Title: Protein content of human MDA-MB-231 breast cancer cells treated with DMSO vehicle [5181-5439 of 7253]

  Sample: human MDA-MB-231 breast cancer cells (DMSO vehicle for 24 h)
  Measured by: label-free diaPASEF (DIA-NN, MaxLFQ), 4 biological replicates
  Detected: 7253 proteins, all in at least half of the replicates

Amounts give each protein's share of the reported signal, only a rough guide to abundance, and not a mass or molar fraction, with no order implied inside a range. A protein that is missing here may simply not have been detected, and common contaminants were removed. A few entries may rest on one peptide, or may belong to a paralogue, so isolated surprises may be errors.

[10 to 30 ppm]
ABHD5; ABL2; ABRAXAS1; ACTR3B; ACTR6; AGAP3; AGFG2; ALG3; ALPP; ANKLE2; AP4S1; ARFGEF1; ARFRP1; ARID2; ARID4B; ARL5B; ARRB2; ASF1A; ASS1; ATAD5; ATG9A; ATP11C; ATP6V1F.
ATPAF1; ATXN7L3B; AVL9; BACC1; BAD; BIRC2; BLTP3B; BTBD10; CACTIN; CACUL1; CAMLG; CBX4; CCNT1; CD274; CD40; CDC42EP2; CDC42EP3; CDCA2; CDK5RAP1; CENPE; CENPV; CEP44; CEP85.
CHCHD4; CHCHD6; CHD1L; CHPF; CHST11; CHTF8; CIAO2B; CIZ1; CLK3; CMIP; CNNM4/CNNM2; CNPY4; COG3; COG8; COL7A1; COQ9; CORO2A; COX18; CYB5R4; CYTH3/CYTH2; DAB2IP/RASAL2; DCTPP1; DGAT1.
DKK1; DNAJC21; DPF1/DPF2/KAT6A; DPH1; DPH2; DTL; EAF1; EDC3; EML3; EPB41; EVA1A; EYA3; FAM83D; FAM83G; FBXO28; FBXO30; FCGRT; FERMT1; FMC1; FOXJ3; FSAF1; FZD7; GATB.
GGNBP2; GORASP1; GPR108; GSTCD; GTF3C3; HAUS3; HERC2; HJURP; HLA-E; HLCS; HPS3; HYCC1; ICMT; INTS8; IQGAP2; IRAK1; IREB2; ITGB2; ITSN1; JMJD1C; KATNA1; KCTD5; KCTD9.
KIAA0319L; KIF18B/KIF18A; KIF1B/KIF1A; KIF1C/KIF1B/KIF1A; KIF20B; KISS1; KNOP1; LENG9; LGMN; LONP2; LRCH4; LRRC8E; MAP2K7; MARS2; MCAT; MELK; MELTF; METTL9; MIB1; MICAL1; MICOS13; MIPEP; MLPH.
MMS22L; MPV17L2; MRM1; MSI2; MT-CO3; MTM1; MYCBP2; NABP1; NCS1; NDUFAF5; NDUFAF7; NDUFB1; NKAPD1; NOL12; NOL8; NRBF2; NSMCE4A; NT5C3B; NUS1; OAS3; OXNAD1; PARS2; PCBP4.
PEX16; PFN3; PHKB; PIK3C2A; PISD; PKP3; PNISR; PNPLA8; POLR3B; POLR3D; POLR3E; POMK; PPP1R14B; PPP2R3A; PRKAG2; PRKD2; PRMT7; PRTFDC1; PRUNE1; PSMC3IP; PSRC1; PTAR1; PTGR3.
PXK; RABGAP1L; RAD51C; RAI1; RBCK1; RDH13; RELCH; RFX5; RP9; RPAP1; RPUSD2; RSBN1L; SAC3D1; SCAF8; SCML2; SCPEP1; SDE2; SEMA4C; SETD1A; SFXN3/SFXN1; SH2D4A; SH3D19; SKA2.
SLC15A4; SLC30A5; SLC30A6; SLC31A1; SLC5A3; SLC7A6; SNAPC1; SNX14; SNX8; SORBS3; STK17A; STX3; STXBP5; SURF1; TAF6L; TAF9/TAF9B; TAPT1; TCP11L1; TDG; TDP1; TDRD7; TFCP2; THAP11.
TMEM161B; TMUB2; TRABD; TRAPPC8; TRIM3; TRPS1; TRUB2; TSPAN4; TSPAN8; TSR3; TTC5; TYW5; UQCC5; UQCR11; USP25; USP34; VPS18; VPS35L; VPS50; VRK2; WDR41; XRN1; ZDHHC17.
ZEB1; ZFYVE21; ZNF507; ZNF800; ZNG1F/ZNG1C/ZNG1E/…; ZNHIT2.